## Inner epidermis of lesional versus non-lesional skin in human psoriasis (1 to 231 of 462)

Living epidermal layers were laser-microdissected from psoriatic plaques and from non-lesional skin of the same patients and compared. Plaque keratinocytes proliferate rapidly, differentiate abnormally and are exposed to IL-17, IL-22 and interferon signals from infiltrating immune cells.

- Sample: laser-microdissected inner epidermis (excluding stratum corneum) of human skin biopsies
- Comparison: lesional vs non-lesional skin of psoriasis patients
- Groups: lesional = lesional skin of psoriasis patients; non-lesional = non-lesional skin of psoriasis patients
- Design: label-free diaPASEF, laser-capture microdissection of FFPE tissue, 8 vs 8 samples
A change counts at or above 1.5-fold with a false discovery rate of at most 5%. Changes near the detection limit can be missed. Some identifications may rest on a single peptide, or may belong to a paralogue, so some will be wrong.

Of 5416 proteins tested, 223 were higher and 239 lower in “lesional” than in “non-lesional”.

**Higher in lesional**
gene	name	factor	consistent_replicates
S100A8	Protein S100-A8	27×	8/8
SERPINB4	Serpin B4	22×	8/8
S100A9	Protein S100-A9	20×	8/8
SERPINB3	Serpin B3	18×	8/8
S100A7	Protein S100-A7	15×	8/8
KRT16	Keratin, type I cytoskeletal 16	14×	8/8
KRT6B	Keratin, type II cytoskeletal 6B	11×	8/8
KRT17	Keratin, type I cytoskeletal 17	10×	8/8
KRT6A	Keratin, type II cytoskeletal 6A	9.7×	8/8
MX1	Interferon-induced GTP-binding protein Mx1	9.6×	8/8
KRT8	Keratin, type II cytoskeletal 8	7.3×	8/8
AKR1B10	Aldo-keto reductase family 1 member B10	6.4×	8/8
TYMP	Thymidine phosphorylase	6×	8/8
HMGCS1	Hydroxymethylglutaryl-CoA synthase, cytoplasmic	4.8×	8/8
CRABP2	Cellular retinoic acid-binding protein 2	4.3×	8/8
NPM3	Nucleoplasmin-3	4.3×	8/8
UBE2L6	Ubiquitin/ISG15-conjugating enzyme E2 L6	4.2×	8/8
FABP5	Fatty acid-binding protein 5	4.1×	8/8
OAS2	2'-5'-oligoadenylate synthase 2	4.1×	8/8
MPHOSPH8	M-phase phosphoprotein 8	3.9×	4/4
IFITM3	Interferon-induced transmembrane protein 3	3.5×	8/8
KRT75	Keratin, type II cytoskeletal 75	3.5×	8/8
IVL	Involucrin	3.5×	8/8
ATP1B1	Sodium/potassium-transporting ATPase subunit beta-1	3.4×	8/8
KYNU	Kynureninase	3.3×	7/7
DDX60L	Probable ATP-dependent RNA helicase DDX60-like	3.2×	7/7
NAMPT	Nicotinamide phosphoribosyltransferase	3×	8/8
HK2	Hexokinase-2	3×	8/8
STAT1	Signal transducer and activator of transcription 1-alpha/beta	2.9×	8/8
SLC3A2	Amino acid transporter heavy chain SLC3A2	2.9×	8/8
DSC2	Desmocollin-2	2.9×	8/8
SERPINB13	Serpin B13	2.8×	8/8
S100A2	Protein S100-A2	2.7×	8/8
ETHE1	Persulfide dioxygenase ETHE1, mitochondrial	2.7×	8/8
MRPL14	Large ribosomal subunit protein uL14m	2.7×	8/8
ACTN1	Alpha-actinin-1	2.6×	8/8
GLUL	Glutamine synthetase	2.5×	8/8
CARHSP1	Calcium-regulated heat-stable protein 1	2.5×	8/8
SLC1A5	Neutral amino acid transporter B(0)	2.5×	8/8
PDZK1IP1	PDZK1-interacting protein 1	2.4×	8/8
TREX2	Three prime repair exonuclease 2	2.4×	8/8
FDFT1	Squalene synthase	2.4×	8/8
VSNL1	Visinin-like protein 1	2.4×	8/8
ABCA12	Glucosylceramide transporter ABCA12	2.4×	8/8
ORM1	Alpha-1-acid glycoprotein 1	2.4×	8/8
DDX21	Nucleolar RNA helicase 2	2.3×	8/8
OAS3	2'-5'-oligoadenylate synthase 3	2.3×	7/8
KLK10	Kallikrein-10	2.3×	8/8
CORO1A	Coronin-1A	2.3×	7/8
TGM1	Protein-glutamine gamma-glutamyltransferase K	2.2×	8/8
WAS	Actin nucleation-promoting factor WAS	2.2×	4/4
PLA2G4D	Cytosolic phospholipase A2 delta	2.2×	8/8
HPSE	Heparanase	2.2×	8/8
A2ML1	Alpha-2-macroglobulin-like protein 1	2.2×	8/8
LGALS3BP	Galectin-3-binding protein	2.2×	8/8
LLPH	Protein LLP homolog	2.2×	5/5
DSG3	Desmoglein-3	2.2×	8/8
RRM1	Ribonucleoside-diphosphate reductase large subunit	2.1×	8/8
FAM110C	Protein FAM110C	2.1×	8/8
HSPH1	Heat shock protein 105 kDa	2.1×	8/8
PTPN2	Tyrosine-protein phosphatase non-receptor type 2	2.1×	8/8
TXNDC5	Thioredoxin domain-containing protein 5	2.1×	8/8
ACLY	ATP-citrate synthase	2.1×	8/8
HYOU1	Hypoxia up-regulated protein 1	2.1×	8/8
HM13	Signal peptide peptidase	2×	8/8
YBX1	Y-box-binding protein 1	2×	8/8
HSP90AB1	Heat shock protein HSP 90-beta	2×	8/8
MINPP1	Multiple inositol polyphosphate phosphatase 1	2×	8/8
CDK1	Cyclin-dependent kinase 1	2×	8/8
NSDHL	Sterol-4-alpha-carboxylate 3-dehydrogenase, decarboxylating	2×	8/8
SUB1	Activated RNA polymerase II transcriptional coactivator p15	2×	8/8
LRRC59	Leucine-rich repeat-containing protein 59	1.9×	8/8
PSME3	Proteasome activator complex subunit 3	1.9×	8/8
TRIM22	E3 ubiquitin-protein ligase TRIM22	1.9×	7/8
TFRC	Transferrin receptor protein 1	1.9×	8/8
MNDA	Myeloid cell nuclear differentiation antigen	1.9×	7/8
FSCN1	Fascin	1.9×	8/8
PC	Pyruvate carboxylase, mitochondrial	1.9×	7/8
COTL1	Coactosin-like protein	1.9×	8/8
SQLE	Squalene monooxygenase	1.9×	8/8
GDA	Guanine deaminase	1.9×	7/7
CASP4	Caspase-4	1.9×	8/8
PLA2G4B	Cytosolic phospholipase A2 beta	1.9×	8/8
HAT1	Histone acetyltransferase type B catalytic subunit	1.9×	8/8
FASN	Fatty acid synthase	1.9×	8/8
DDX5	Probable ATP-dependent RNA helicase DDX5	1.9×	8/8
STAT2	Signal transducer and activator of transcription 2	1.9×	8/8
CLUH	Clustered mitochondria protein homolog	1.9×	8/8
CYP51A1	Lanosterol 14-alpha demethylase	1.8×	8/8
TPT1	Translationally-controlled tumor protein	1.8×	8/8
HMOX2	Heme oxygenase 2	1.8×	8/8
PLA2G4E	Cytosolic phospholipase A2 epsilon	1.8×	8/8
HEXIM1	Protein HEXIM1	1.8×	6/6
TMEM165	Putative divalent cation/proton antiporter TMEM165	1.8×	8/8
RDH11	Retinol dehydrogenase 11	1.8×	8/8
RAB38	Ras-related protein Rab-38	1.8×	8/8
ARF4	ADP-ribosylation factor 4	1.8×	8/8
OVCA2	Esterase OVCA2	1.8×	8/8
IFI35	Interferon-induced 35 kDa protein	1.8×	7/8
HIGD1A	HIG1 domain family member 1A, mitochondrial	1.8×	7/8
FGFBP1	Fibroblast growth factor-binding protein 1	1.8×	8/8
JUNB	Transcription factor JunB	1.8×	8/8
HELZ2	3'-5' exoribonuclease HELZ2	1.8×	7/7
RRBP1	Ribosome-binding protein 1	1.8×	8/8
ABCC1	Multidrug resistance-associated protein 1	1.8×	7/8
PNO1	RNA-binding protein PNO1	1.8×	7/7
STAT3	Signal transducer and activator of transcription 3	1.8×	8/8
POR	NADPH--cytochrome P450 reductase	1.8×	8/8
PNP	Purine nucleoside phosphorylase	1.8×	8/8
SLC27A4	Long-chain fatty acid transport protein 4	1.8×	8/8
SERPINB1	Leukocyte elastase inhibitor	1.8×	8/8
HMOX1	Heme oxygenase 1	1.8×	8/8
RBM47	RNA-binding protein 47	1.8×	8/8
MCM2	DNA replication licensing factor MCM2	1.7×	8/8

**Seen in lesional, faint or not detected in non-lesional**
symbol	description	replicates_detected
BNC1	Zinc finger protein basonuclin-1	8/8
SCD	Stearoyl-CoA desaturase	7/8
C1orf122	Uncharacterized protein C1orf122	8/8

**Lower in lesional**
gene	protein_name	factor	consistent_replicates
CRIP1	Cysteine-rich protein 1	5.6×	7/8
MYH14	Myosin-14	3.8×	8/8
SCIN	Scinderin	3.8×	5/5
GPNMB	Transmembrane glycoprotein NMB	3.7×	8/8
KRT2	Keratin, type II cytoskeletal 2 epidermal	3.6×	8/8
PLLP	Plasmolipin	3.5×	6/6
IQCB1	IQ calmodulin-binding motif-containing protein 1	3.3×	5/5
VCAN	Versican core protein	3.2×	4/4
CLDN1	Claudin-1	3×	7/7
FGD6	FYVE, RhoGEF and PH domain-containing protein 6	3×	8/8
LGALS3	Galectin-3	2.8×	8/8
SOD3	Extracellular superoxide dismutase [Cu-Zn]	2.8×	7/7
CLCA4	Calcium-activated chloride channel regulator 4	2.8×	4/4
TPPP	Tubulin polymerization-promoting protein	2.8×	3/3
GDPD2	Glycerophosphoinositol inositolphosphodiesterase GDPD2	2.7×	8/8
PDCD4	Programmed cell death protein 4	2.7×	8/8
ASPN	Asporin	2.6×	4/5
COL6A5	Collagen alpha-5(VI) chain	2.6×	4/4
AAMDC	Mth938 domain-containing protein	2.6×	7/7
SERPINA12	Serpin A12	2.5×	6/6
KRT15	Keratin, type I cytoskeletal 15	2.5×	8/8
AGFG2	Arf-GAP domain and FG repeat-containing protein 2	2.5×	4/4
GAN	Gigaxonin	2.4×	8/8
TPPP3	Tubulin polymerization-promoting protein family member 3	2.4×	7/8
THEM5	Acyl-coenzyme A thioesterase THEM5	2.4×	8/8
DAPL1	Death-associated protein-like 1	2.4×	7/7
CRIP2	Cysteine-rich protein 2	2.4×	8/8
LANCL1	Glutathione S-transferase LANCL1	2.3×	8/8
BBOX1	Gamma-butyrobetaine dioxygenase	2.3×	8/8
MACROD1	ADP-ribose glycohydrolase MACROD1	2.3×	8/8
CHL1	Neural cell adhesion molecule L1-like protein	2.3×	2/2
H1-0	Histone H1.0	2.3×	8/8
COBL	Protein cordon-bleu	2.2×	6/6
CST6	Cystatin-M	2.2×	7/8
EPHX2	Bifunctional epoxide hydrolase 2	2.2×	8/8
GATM	Glycine amidinotransferase, mitochondrial	2.2×	8/8
SNTB1	Beta-1-syntrophin	2.2×	3/3
CYBRD1	Plasma membrane ascorbate-dependent reductase CYBRD1	2.2×	7/7
PHYHD1	Phytanoyl-CoA dioxygenase domain-containing protein 1	2.2×	3/3
GOSR2	Golgi SNAP receptor complex member 2	2.2×	7/7
PLS1	Plastin-1	2.1×	8/8
SH3GLB2	Endophilin-B2	2.1×	8/8
H1-10	Histone H1.10	2.1×	8/8
DST	Dystonin	2.1×	8/8
ESPN	Espin	2.1×	4/4
SDC4	Syndecan-4	2.1×	5/5
DDAH1	N(G),N(G)-dimethylarginine dimethylaminohydrolase 1	2.1×	7/7
TUBA3C	Tubulin alpha-3C chain	2.1×	6/6
HSPA2	Heat shock-related 70 kDa protein 2	2.1×	7/8
RNASE7	Ribonuclease 7	2.1×	4/4
SELENBP1	Methanethiol oxidase	2.1×	8/8
TOPORS	E3 ubiquitin-protein ligase Topors	2.1×	4/4
CPQ	Carboxypeptidase Q	2.1×	5/5
SPTBN2	Spectrin beta chain, non-erythrocytic 2	2×	8/8
DSC1	Desmocollin-1	2×	8/8
DNASE2	Deoxyribonuclease-2-alpha	2×	6/6
AHNAK2	Protein AHNAK2	2×	8/8
ARMC6	Armadillo repeat-containing protein 6	2×	8/8
KRT1	Keratin, type II cytoskeletal 1	2×	8/8
TMEM43	Transmembrane protein 43	2×	8/8
C11orf68	UPF0696 protein C11orf68	2×	2/2
PPOX	Protoporphyrinogen oxidase	2×	8/8
KRT10	Keratin, type I cytoskeletal 10	2×	8/8
ACAT1	Acetyl-CoA acetyltransferase, mitochondrial	2×	8/8
ACADSB	Short/branched chain specific acyl-CoA dehydrogenase, mitochondrial	1.9×	8/8
PTER	N-acetyltaurine hydrolase	1.9×	7/7
ALOXE3	Hydroperoxide isomerase ALOXE3	1.9×	8/8
LGALS7	Galectin-7	1.9×	8/8
RSBN1L	Lysine-specific demethylase RSBN1L	1.9×	8/8
MECP2	Methyl-CpG-binding protein 2	1.9×	8/8
NFIB	Nuclear factor 1 B-type	1.9×	8/8
GATA3	Trans-acting T-cell-specific transcription factor GATA-3	1.9×	7/7
DYNLL1	Dynein light chain 1, cytoplasmic	1.9×	8/8
ATRX	Transcriptional regulator ATRX	1.9×	6/6
HSPA1A	Heat shock 70 kDa protein 1A	1.9×	8/8
PDLIM2	PDZ and LIM domain protein 2	1.9×	8/8
VWA1	von Willebrand factor A domain-containing protein 1	1.9×	6/6
GSTM2	Glutathione S-transferase Mu 2	1.9×	8/8
ALAD	Delta-aminolevulinic acid dehydratase	1.9×	8/8
DIP2A	Disco-interacting protein 2 homolog A	1.9×	5/5
CASP14	Caspase-14	1.9×	8/8
ZFYVE21	Zinc finger FYVE domain-containing protein 21	1.9×	5/5
GPD1L	Glycerol-3-phosphate dehydrogenase 1-like protein	1.9×	8/8
ALDH3A2	Aldehyde dehydrogenase family 3 member A2	1.9×	8/8
ECHDC3	Enoyl-CoA hydratase domain-containing protein 3, mitochondrial	1.9×	8/8
ITGA2	Integrin alpha-2	1.9×	8/8
OARD1	ADP-ribose glycohydrolase OARD1	1.9×	8/8
SOD1	Superoxide dismutase [Cu-Zn]	1.9×	8/8
SCCPDH	Saccharopine dehydrogenase-like oxidoreductase	1.9×	8/8
PLA2G4F	Cytosolic phospholipase A2 zeta	1.9×	8/8
DSG1	Desmoglein-1	1.9×	8/8
SPTAN1	Spectrin alpha chain, non-erythrocytic 1	1.9×	8/8
EML2	Echinoderm microtubule-associated protein-like 2	1.8×	8/8
PLCH2	1-phosphatidylinositol 4,5-bisphosphate phosphodiesterase eta-2	1.8×	8/8
LAMA2	Laminin subunit alpha-2	1.8×	3/3
CD99	CD99 antigen	1.8×	8/8
GLUD1	Glutamate dehydrogenase 1, mitochondrial	1.8×	8/8
NES	Nestin	1.8×	8/8
TACSTD2	Tumor-associated calcium signal transducer 2	1.8×	8/8
ASAH1	Acid ceramidase	1.8×	8/8
EIF4A2	Eukaryotic initiation factor 4A-II	1.8×	7/8
CNTN1	Contactin-1	1.8×	6/6
COL17A1	Collagen alpha-1(XVII) chain	1.8×	7/8
SEPTIN4	Septin-4	1.8×	8/8
TUFT1	Tuftelin	1.8×	8/8
PIK3IP1	Phosphoinositide-3-kinase-interacting protein 1	1.8×	5/5
PDK1	[Pyruvate dehydrogenase (acetyl-transferring)] kinase isozyme 1, mitochondrial	1.8×	6/6
AGO1	Protein argonaute-1	1.8×	8/8
FCSK	L-fucose kinase	1.8×	7/7
PTPN3	Tyrosine-protein phosphatase non-receptor type 3	1.8×	7/7
RAP2A	Ras-related protein Rap-2a	1.8×	4/4
CD276	CD276 antigen	1.8×	4/4
GPRC5C	G-protein coupled receptor family C group 5 member C	1.8×	4/4
GAMT	Guanidinoacetate N-methyltransferase	1.8×	8/8

Higher in lesions are the stress keratins 6A, 6B, 16 and 17, the S100 alarmins, serpins B3 and B4, and interferon-stimulated proteins (MX1, OAS2, IFITM3, STAT1). Enzymes of sterol and lipid synthesis, HMGCS1 and stearoyl-CoA desaturase, are also higher. Lower are markers of normal differentiation and barrier formation such as keratin 2, claudin-1 and caspase-14, as well as the basal keratin 15.